== Mus musculus Cyclin-dependent kinase-like 3 (Cdkl3) [Q8BLF2] ==

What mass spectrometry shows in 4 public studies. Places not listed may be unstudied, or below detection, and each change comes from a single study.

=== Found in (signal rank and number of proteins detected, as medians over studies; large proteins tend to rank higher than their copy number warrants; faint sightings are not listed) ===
round spermatids — rank 3900 of 6100 (2 studies, 3600 to 4200)
microglia — rank 4100 of 6300 (1 study)
testis — rank 5400 of 8400 (1 study)

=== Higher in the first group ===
zygotene vs leptotene spermatocytes — sorted male germ cells from mouse testis — quantified only in Zygotene (n=3)